UNC45A Protein unc-45 homolog A, Bos taurus

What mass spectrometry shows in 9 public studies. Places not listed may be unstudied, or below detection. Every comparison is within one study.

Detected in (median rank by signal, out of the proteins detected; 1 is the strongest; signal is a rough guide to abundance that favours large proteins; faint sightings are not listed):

• rumen epithelium	no. 750 of 3000 (1 study)
• MDBK cells	no. 790 of 3100 (1 study)
• MDBK cells (Bos taurus with Caprine alphaherpesvirus 1)	no. 830 of 3100 (1 study)
• myoblasts	no. 1200 of 4800 (1 study)
• submandibular gland	no. 1200 of 3100 (1 study)
• kidney	no. 1600 of 5200 (1 study)
• blastocyst	no. 1200 of 2000 (1 study)
• granulosa cells	no. 1800 of 4100 (1 study)
• anterior pituitary	no. 2000 of 3800 (1 study)
• arcuate nucleus	no. 2300 of 4300 (1 study)